## nlrx1 (NLR family member X1) in Danio rerio

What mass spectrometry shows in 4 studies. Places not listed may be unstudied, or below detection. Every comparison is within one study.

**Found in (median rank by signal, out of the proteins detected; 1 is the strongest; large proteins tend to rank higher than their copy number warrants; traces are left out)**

* heart — #450 of 1200 (1 study)
* ventricle — #1300 of 5000 (1 study)
* atrium — #1700 of 5300 (1 study)
* embryo — #2200 of 3800 (1 study)
* larval trunk — #3800 of 5700 (1 study)